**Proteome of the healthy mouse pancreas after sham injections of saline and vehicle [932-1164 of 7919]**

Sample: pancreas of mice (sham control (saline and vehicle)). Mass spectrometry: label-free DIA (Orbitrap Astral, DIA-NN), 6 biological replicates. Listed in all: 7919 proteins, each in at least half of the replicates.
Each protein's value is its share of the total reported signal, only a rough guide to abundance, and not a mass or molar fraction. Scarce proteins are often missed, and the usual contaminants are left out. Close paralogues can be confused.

gene,protein,abundance (ppm),found in
Snrpd3,Small nuclear ribonucleoprotein Sm D3,97,6/6
Slk,STE20-like serine/threonine-protein kinase,97,6/6
Fth1,Ferritin heavy chain,96,6/6
Fkbp4,Peptidyl-prolyl cis-trans isomerase FKBP4,96,6/6
Cand1,Cullin-associated NEDD8-dissociated protein 1,96,6/6
Ins2,Insulin-2,96,6/6
Cst3,Cystatin-C,96,6/6
Actr2,Actin-related protein 2,96,6/6
Ndufb6,NADH dehydrogenase [ubiquinone] 1 beta subcomplex subunit 6,96,6/6
Prelp,Prolargin,96,6/6
Psmc5,26S proteasome regulatory subunit 8,96,6/6
Psma2,Proteasome subunit alpha type-2,96,6/6
Ptpn23,Tyrosine-protein phosphatase non-receptor type 23,95,6/6
Sumo3,Small ubiquitin-related modifier 3,95,6/6
Cox7b,"Cytochrome c oxidase subunit 7B, mitochondrial",95,6/6
Slc25a11,Mitochondrial 2-oxoglutarate/malate carrier protein,94,6/6
Pbld2,Phenazine biosynthesis-like domain-containing protein 2,94,6/6
Mars1,"Methionine--tRNA ligase, cytoplasmic",94,6/6
Padi2,Protein-arginine deiminase type-2,94,6/6
Bzw2,eIF5-mimic protein 1,94,6/6
Psmb1,Proteasome subunit beta type-1,94,6/6
Denr,Density-regulated protein,94,6/6
Svil,Supervillin,93,6/6
Arf6,ADP-ribosylation factor 6,93,6/6
Septin7,Septin-7,93,6/6
Gfpt1,Glutamine--fructose-6-phosphate aminotransferase [isomerizing] 1,93,6/6
Gltp,Glycolipid transfer protein,93,6/6
Sucla2,"Succinate--CoA ligase [ADP-forming] subunit beta, mitochondrial",93,6/6
Usp5,Ubiquitin carboxyl-terminal hydrolase 5,93,6/6
Hsd17b12,Very-long-chain 3-oxoacyl-CoA reductase,93,6/6
Lasp1,LIM and SH3 domain protein 1,92,6/6
S100a9,Protein S100-A9,92,6/6
Akt1s1,Proline-rich AKT1 substrate 1,92,6/6
Taf15,"TAF15 RNA polymerase II, TATA box binding protein (TBP)-associated factor",92,6/6
Ubtf,Nucleolar transcription factor 1,92,6/6
Bet1,BET1 homolog,92,6/6
Tm9sf2,Transmembrane 9 superfamily member 2,91,6/6
Fndc3a,Fibronectin type-III domain-containing protein 3A,91,6/6
Psmc6,26S proteasome regulatory subunit 10B,91,6/6
Magt1,Dolichyl-diphosphooligosaccharide--protein glycosyltransferase subunit MAGT1,91,6/6
Lama2,Laminin subunit alpha-2,91,6/6
Ncln,BOS complex subunit NCLN,91,6/6
Iars2,"Isoleucine--tRNA ligase, mitochondrial",90,6/6
Stt3b,Dolichyl-diphosphooligosaccharide--protein glycosyltransferase subunit STT3B,90,6/6
Ipo5,Importin-5,90,6/6
Arl1,ADP-ribosylation factor-like protein 1,90,6/6
Pgm1,Phosphoglucomutase-1,90,6/6
Clic4,Chloride intracellular channel protein 4,90,6/6
Arpc2,Actin-related protein 2/3 complex subunit 2,90,6/6
Ncstn,Nicastrin,89,6/6
Gosr2,Golgi SNAP receptor complex member 2,89,6/6
Gng12,Guanine nucleotide-binding protein G(I)/G(S)/G(O) subunit gamma-12,89,6/6
Mtdh,Protein LYRIC,89,6/6
Acad8,"Isobutyryl-CoA dehydrogenase, mitochondrial",89,6/6
Ppp1cb,Serine/threonine-protein phosphatase PP1-beta catalytic subunit,89,6/6
Cckar,Cholecystokinin receptor type A,89,6/6
Kyat3,Kynurenine--oxoglutarate transaminase 3,89,6/6
Znf593,Zinc finger protein 593,89,6/6
Fbl,rRNA 2'-O-methyltransferase fibrillarin,89,6/6
Gnpnat1,Glucosamine 6-phosphate N-acetyltransferase,88,6/6
Mtap,S-methyl-5'-thioadenosine phosphorylase,88,6/6
Rnpep,Aminopeptidase B,88,6/6
Snrnp200,U5 small nuclear ribonucleoprotein 200 kDa helicase,88,6/6
Pdxdc1,Pyridoxal-dependent decarboxylase domain-containing protein 1,88,6/6
Apoo,MICOS complex subunit Mic26,88,6/6
Dpm1,Dolichol-phosphate mannosyltransferase subunit 1,88,6/6
Atp13a1,Endoplasmic reticulum transmembrane helix translocase,87,6/6
Ppp2cb,Serine/threonine-protein phosphatase 2A catalytic subunit beta isoform,87,6/6
Fasn,Fatty acid synthase,87,6/6
Qsox2,Sulfhydryl oxidase 2,87,6/6
Psmd13,26S proteasome non-ATPase regulatory subunit 13,87,6/6
Fgb,Fibrinogen beta chain,87,6/6
Rer1,Protein RER1,87,6/6
Ctnna1,Catenin alpha-1,87,6/6
Rabac1,Prenylated Rab acceptor protein 1,86,6/6
Caprin1,Caprin-1,86,6/6
Zc3h15,Zinc finger CCCH domain-containing protein 15,86,6/6
Ptges3,Prostaglandin E synthase 3,86,6/6
Vamp3,Vesicle-associated membrane protein 3,86,6/6
Iapp,Islet amyloid polypeptide,85,6/6
Fah,Fumarylacetoacetase,85,6/6
Aifm1,"Apoptosis-inducing factor 1, mitochondrial",85,6/6
Rab22a,Ras-related protein Rab-22A,85,6/6
Atl3,Atlastin-3,85,6/6
Thnsl2,Threonine synthase-like 2,85,6/6
Csrp2,Cysteine and glycine-rich protein 2,85,6/6
Col15a1,Collagen alpha-1(XV) chain,84,6/6
Ptprn2,Receptor-type tyrosine-protein phosphatase N2,84,6/6
Lrrfip2,Leucine-rich repeat flightless-interacting protein 2,84,6/6
Gpd1,"Glycerol-3-phosphate dehydrogenase [NAD(+)], cytoplasmic",84,6/6
F13a1,Coagulation factor XIII A chain,84,6/6
Cab39,Calcium-binding protein 39,84,6/6
Gpx4,Phospholipid hydroperoxide glutathione peroxidase GPX4,84,6/6
Drg1,Developmentally-regulated GTP-binding protein 1,83,6/6
Psmc2,26S proteasome regulatory subunit 7,83,6/6
Ndufc2,NADH dehydrogenase [ubiquinone] 1 subunit C2,83,6/6
Tm9sf3,Transmembrane 9 superfamily member 3,83,6/6
Nsf,Vesicle-fusing ATPase,83,6/6
Nedd4,E3 ubiquitin-protein ligase NEDD4,83,6/6
Bsg,Basigin,83,6/6
Hspa4,Heat shock 70 kDa protein 4,82,6/6
Apeh,Acylamino-acid-releasing enzyme,82,6/6
Vapb,Vesicle-associated membrane protein-associated protein B,82,6/6
Acot13,Acyl-coenzyme A thioesterase 13,82,6/6
Snrpg,Small nuclear ribonucleoprotein G,82,6/6
Gcdh,"Glutaryl-CoA dehydrogenase, mitochondrial",82,6/6
Snx2,Sorting nexin-2,82,6/6
Atp6v1a,V-type proton ATPase catalytic subunit A,81,6/6
Aldh3a2,Aldehyde dehydrogenase family 3 member A2,81,6/6
Psmb4,Proteasome subunit beta type-4,81,6/6
Idh3b,"Isocitrate dehydrogenase [NAD] subunit, mitochondrial",81,6/6
Acy1,Aminoacylase-1,81,6/6
Mcts1,Malignant T-cell-amplified sequence 1,81,6/6
Scyl3,Protein-associating with the carboxyl-terminal domain of ezrin,81,6/6
Idh3g,"Isocitrate dehydrogenase [NAD] subunit gamma 1, mitochondrial",81,6/6
Nutf2,Nuclear transport factor 2,81,6/6
Anxa11,Annexin A11,81,6/6
Psmb6,Proteasome subunit beta type-6,80,6/6
Iah1,Isoamyl acetate-hydrolyzing esterase 1 homolog,80,6/6
Ehd2,EH domain-containing protein 2,80,6/6
Rbmx,"RNA-binding motif protein, X chromosome",80,6/6
Pgrmc1,Membrane-associated progesterone receptor component 1,80,6/6
Tpm3-rs7,"Tropomyosin 3, related sequence 7",80,6/6
Sfxn3,Sideroflexin-3,80,6/6
Atp6v0a1,V-type proton ATPase 116 kDa subunit a 1,80,6/6
Gpd1l,Glycerol-3-phosphate dehydrogenase 1-like protein,80,6/6
Auh,"Methylglutaconyl-CoA hydratase, mitochondrial",80,6/6
Sec24c,"SEC24 homolog C, COPII coat complex component",80,6/6
Arl6ip5,PRA1 family protein 3,80,6/6
Scrn2,Secernin-2,80,6/6
Sephs2,"Selenide, water dikinase 2",80,6/6
Bckdha,"2-oxoisovalerate dehydrogenase subunit alpha, mitochondrial",79,6/6
Psmb7,Proteasome subunit beta type-7,79,6/6
Pycr3,Pyrroline-5-carboxylate reductase 3,79,6/6
Psmd7,26S proteasome non-ATPase regulatory subunit 7,79,6/6
Tagln,Transgelin,79,6/6
Ctnnd1,Catenin delta-1,79,6/6
Kng1,Kininogen-1,79,6/6
Guk1,Guanylate kinase,79,6/6
Gsr,"Glutathione reductase, mitochondrial",79,6/6
Rhob,Rho-related GTP-binding protein RhoB,78,6/6
S100a6,Protein S100-A6,78,6/6
Psmd1,26S proteasome non-ATPase regulatory subunit 1,78,6/6
Bphl,Serine hydrolase BPHL,78,6/6
Twf1,Twinfilin-1,78,6/6
Man2a1,Alpha-mannosidase 2,78,6/6
Psmd14,26S proteasome non-ATPase regulatory subunit 14,78,6/6
Plcb4,"1-phosphatidylinositol 4,5-bisphosphate phosphodiesterase",78,6/6
C3,Complement C3,78,6/6
Septin2,Septin-2,78,6/6
Uqcrh,"Cytochrome b-c1 complex subunit 6, mitochondrial",78,6/6
Phpt1,14 kDa phosphohistidine phosphatase,77,6/6
Hnrnpl,Heterogeneous nuclear ribonucleoprotein L,77,6/6
Myh11,Myosin-11,77,6/6
Txnrd1,"Thioredoxin reductase 1, cytoplasmic",77,6/6
Ap1g2,AP-1 complex subunit gamma-like 2,77,6/6
Purb,Transcriptional regulator protein Pur-beta,77,6/6
Psmb5,Proteasome subunit beta type-5,77,6/6
Mdn1,Midasin,77,6/6
Arpc5,Actin-related protein 2/3 complex subunit 5,77,6/6
Glg1,Golgi apparatus protein 1,77,6/6
Spast,Spastin,76,6/6
Arl3,ADP-ribosylation factor-like protein 3,76,6/6
Sfxn2,Sideroflexin-2,76,6/6
Crip1,Cysteine-rich protein 1,76,6/6
Pdcd4,Programmed cell death protein 4,76,6/6
Bzw1,eIF5-mimic protein 2,76,6/6
Gtf3c2,General transcription factor 3C polypeptide 2,76,6/6
Iyd,Iodotyrosine deiodinase 1,76,6/6
Septin11,Septin-11,76,6/6
Sel1l,Protein sel-1 homolog 1,75,6/6
Pitpnb,Phosphatidylinositol transfer protein beta isoform,75,6/6
Hspa13,Heat shock 70 kDa protein 13,75,6/6
Dcxr,L-xylulose reductase,75,6/6
Lamp1,Lysosome-associated membrane glycoprotein 1,74,6/6
Mt2,Metallothionein-2,74,6/6
Stard10,START domain-containing protein 10,74,6/6
Psma3,Proteasome subunit alpha type-3,74,6/6
Napa,Alpha-soluble NSF attachment protein,74,6/6
Akr1c13,Aldo-keto reductase family 1 member C13,74,6/6
Hagh,"Hydroxyacylglutathione hydrolase, mitochondrial",74,6/6
Cpt2,"Carnitine O-palmitoyltransferase 2, mitochondrial",74,6/6
Serf2,Small EDRK-rich factor 2,74,6/6
Get3,ATPase GET3,74,6/6
Mia2,Melanoma inhibitory activity protein 2,73,6/6
Msn,Moesin,73,6/6
Slc25a15,Mitochondrial ornithine transporter 1,73,6/6
Iqgap1,Ras GTPase-activating-like protein IQGAP1,73,6/6
Gstz1,Maleylacetoacetate isomerase,73,6/6
Ccdc47,PAT complex subunit CCDC47,73,6/6
Psmd3,26S proteasome non-ATPase regulatory subunit 3,73,6/6
Ier3ip1,Immediate early response 3-interacting protein 1,73,6/6
Gnai3,Guanine nucleotide-binding protein G(i) subunit alpha-3,73,6/6
Hpcal1,Hippocalcin-like protein 1,73,6/6
Pgrmc2,Membrane-associated progesterone receptor component 2,73,6/6
Tomm70,Mitochondrial import receptor subunit TOM70,73,6/6
Reg3g,Regenerating islet-derived protein 3-gamma,72,6/6
Dpm3,Dolichol-phosphate mannosyltransferase subunit 3,72,6/6
Chmp1b1,Charged multivesicular body protein 1B1,72,6/6
Bgn,Biglycan,72,6/6
Acadm,"Medium-chain specific acyl-CoA dehydrogenase, mitochondrial",72,6/6
Oxct1,"Succinyl-CoA:3-ketoacid coenzyme A transferase 1, mitochondrial",72,6/6
Apmap,Adipocyte plasma membrane-associated protein,72,6/6
Slc7a5,Large neutral amino acids transporter small subunit 1,72,6/6
Tff2,Trefoil factor 2,72,6/6
Vps35,Vacuolar protein sorting-associated protein 35,71,6/6
Hprt1,Hypoxanthine-guanine phosphoribosyltransferase,71,6/6
Psmb3,Proteasome subunit beta type-3,71,6/6
Ptbp2,Polypyrimidine tract-binding protein 2,71,6/6
Dpep1,Dipeptidase 1,71,6/6
Ogfod3,2-oxoglutarate and iron-dependent oxygenase domain-containing protein 3,71,6/6
Ddx6,Probable ATP-dependent RNA helicase DDX6,71,6/6
Clpp,"ATP-dependent Clp protease proteolytic subunit, mitochondrial",71,6/6
Arl2,ADP-ribosylation factor-like protein 2,71,6/6
Plpbp,Pyridoxal phosphate homeostasis protein,71,6/6
Snrpd2,Small nuclear ribonucleoprotein Sm D2,71,6/6
Blvrb,Flavin reductase (NADPH),71,6/6
Nolc1,Nucleolar and coiled-body phosphoprotein 1,71,6/6
Gda,Guanine deaminase,71,6/6
Klc4,Kinesin light chain 4,70,6/6
Efhd2,EF-hand domain-containing protein D2,70,6/6
Otub1,Ubiquitin thioesterase OTUB1,70,6/6
Cdcp1,CUB domain-containing protein 1,70,6/6
Psmb2,Proteasome subunit beta type-2,70,6/6
Emc1,ER membrane protein complex subunit 1,70,6/6
Atp5f1d,"ATP synthase F(1) complex subunit delta, mitochondrial",70,6/6
Tmpo,"Lamina-associated polypeptide 2, isoforms alpha/zeta",70,6/6
Acacb,Acetyl-CoA carboxylase 2,70,6/6
Ahsa1,Activator of 90 kDa heat shock protein ATPase homolog 1,70,6/6
Aldoart2,Fructose-bisphosphate aldolase,70,5/6
Amt,"Aminomethyltransferase, mitochondrial",69,6/6
Arpc1b,Actin-related protein 2/3 complex subunit 1B,69,6/6
Rbbp9,Serine hydrolase RBBP9,69,6/6